**HAD-superfamily hydrolase, subfamily IA, variant 3 containing protein, expressed (LOC_Os03g36750), Oryza sativa**

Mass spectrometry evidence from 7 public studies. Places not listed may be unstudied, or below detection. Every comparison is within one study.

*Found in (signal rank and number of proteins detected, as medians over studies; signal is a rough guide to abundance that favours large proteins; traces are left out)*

• leaf  rank 140 of 1400 (5 studies, 30 to 300)
• leaf (Oryza sativa with Schizotetranychus oryzae)  rank 180 of 510 (1 study)
• shoot  rank 1500 of 4300 (1 study)
• shoot (Oryza sativa with Rhizoctonia solani)  rank 1600 of 4300 (1 study)
• anther  rank 1000 of 1700 (1 study)
• leaf (Oryza sativa with Magnaporthe oryzae)  rank 1300 of 2300 (1 study)